Saccharomyces cerevisiae OTU1 Ubiquitin thioesterase OTU1

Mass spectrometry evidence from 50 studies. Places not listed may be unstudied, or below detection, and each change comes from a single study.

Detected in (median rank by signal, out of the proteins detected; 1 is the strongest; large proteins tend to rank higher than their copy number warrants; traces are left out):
- meiotic cells | #820 of 2600 (1 study)
- cultured cells | #1800 of 3500 (45 studies, middle half 1500 to 2100)

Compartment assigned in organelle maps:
- nucleus | yeast cells

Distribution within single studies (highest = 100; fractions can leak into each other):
- fractions of cultured cells: 50 kDa filter retentate 100, 30 kDa filter retentate 76, 100 kDa filter retentate 43

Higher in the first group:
- 37 °C for 60 min vs 25 °C, Hsf1-depleted Msn2/4-deleted cells, in Saccharomyces cerevisiae cells: 3.1x (n=3)
- Hsf1 depletion with Msn2/Msn4 deletion vs wild type, at 37 °C for 60 min, in Saccharomyces cerevisiae cells: 2.6x (n=3)
- 42 °C for 30 min vs 25 °C, control strain, in Saccharomyces cerevisiae anchor-away strain cells: 3.6x (n=3)
- 42 °C for 30 min vs 25 °C, Hsf1-depleted Msn2/4-deleted cells, in Saccharomyces cerevisiae anchor-away strain cells: 4x (n=3)
- Hsf1 depletion with Msn2/Msn4 deletion vs control strain, at 37 °C for 30 min, in Saccharomyces cerevisiae anchor-away strain cells: 2.9x (n=3)
- 10 h vs 0 h in sporulation medium, in diploid SK1 budding yeast cells: 1.6x (n=3)
- UPF3 deletion vs wild type, in Saccharomyces cerevisiae cells: 2.8x (n=4)
- desiccated and rehydrated soluble fraction vs total lysate, in clarified lysate of Saccharomyces cerevisiae BY4742 cells from log-phase culture: 1.8x (n=3)
- FAS2 promoter and 5' UTR swap vs wild type, in baker's yeast cells: 3.2x (n=4)
- prior heat shock vs no heat shock, 20 h glucose starvation, in haploid Saccharomyces cerevisiae cells grown in SCD medium: 1.7x (n=4)
- prior heat shock vs no heat shock, 1 h glucose starvation with antimycin A, in haploid Saccharomyces cerevisiae cells grown in SCD medium: 1.6x (n=4)

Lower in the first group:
- rpn4 deletion vs wild type, both untreated, in wild-type Saccharomyces cerevisiae cells grown in SCD medium: 4.7x (n=4)
- 46 °C for 30 min vs 25 °C, in soluble fraction of Saccharomyces cerevisiae cultures: quantified only in 25 °C (n=3)
- Hsf1 depletion with Msn2/Msn4 deletion vs wild type, at 42 °C for 60 min, in Saccharomyces cerevisiae cells: 3.7x (n=3)

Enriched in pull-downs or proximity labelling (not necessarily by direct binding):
- Cdc48-FLAG pull-down vs untagged control, at 48 h of growth, in anti-FLAG pull-downs from Saccharomyces cerevisiae cells: quantified only in Cdc48 48 h (n=4)